Spent culture medium of human bone marrow stromal cells under adipogenic versus control conditions in normal glucose at 21 days

Bone marrow mesenchymal stromal cells from adult human donors were grown for three weeks in normal-glucose (1 g/L) medium, either plain or supplemented with an adipogenic cocktail. The cocktail contained dexamethasone and indomethacin, which push the cells toward fat-cell differentiation. Small polar molecules were extracted from the culture medium, not from the cells, and measured by HILIC LC-MS in negative mode.

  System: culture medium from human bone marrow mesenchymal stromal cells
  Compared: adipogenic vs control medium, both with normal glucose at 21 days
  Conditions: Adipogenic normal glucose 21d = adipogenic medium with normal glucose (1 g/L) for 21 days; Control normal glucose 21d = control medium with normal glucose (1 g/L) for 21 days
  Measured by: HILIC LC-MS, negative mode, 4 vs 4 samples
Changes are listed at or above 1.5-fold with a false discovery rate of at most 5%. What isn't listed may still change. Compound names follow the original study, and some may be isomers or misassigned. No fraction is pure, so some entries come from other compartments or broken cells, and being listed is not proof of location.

Of 44 compounds tested, 5 were higher and 2 lower in “Adipogenic normal glucose 21d” than in “Control normal glucose 21d”.

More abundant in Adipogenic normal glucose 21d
molecule,fold,same direction in
Pipecolic acid,2.8x,4/4
CAR 2:0,2.7x,4/4
Glutamine,2.4x,4/4
Lysine,2.4x,4/4
Nicotinamide,2.2x,4/4

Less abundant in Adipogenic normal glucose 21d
molecule,fold,same direction in
Alanylproline,5x,4/4
Taurine,2.2x,4/4

Pipecolic acid, a product of lysine breakdown, was higher in the adipogenic medium, together with lysine, glutamine, acetylcarnitine and nicotinamide. Taurine and the dipeptide alanylproline were lower. The two media were made up differently, so some differences may reflect the added supplements rather than what the cells took up or released. The four replicates per group came from cells of only three donors, so they are not all independent individuals.